GST, Glutathione S-transferase in Plasmodium falciparum

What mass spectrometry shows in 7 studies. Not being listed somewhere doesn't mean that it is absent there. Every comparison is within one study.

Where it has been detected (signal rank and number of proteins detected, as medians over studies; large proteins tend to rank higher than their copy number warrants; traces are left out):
- asexual blood stage (Plasmodium falciparum with Homo sapiens) [rank 600 of 5900 (1 study)]
- stage V gametocytes [rank 480 of 2300 (1 study)]
- cultured cells [rank 850 of 3800 (2 studies, 750 to 960)]
- ookinetes [rank 690 of 1400 (1 study)]
- gametocytes [rank 1300 of 3300 (2 studies, 84 to 2400)]

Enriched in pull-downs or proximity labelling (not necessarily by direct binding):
- PfSAMS-GFP-BirA pull-down vs wild-type NF54 control pull-down [streptavidin pull-downs from schizont-stage Plasmodium falciparum NF54 parasites cultured in human erythrocytes]: 5.3x (n=3)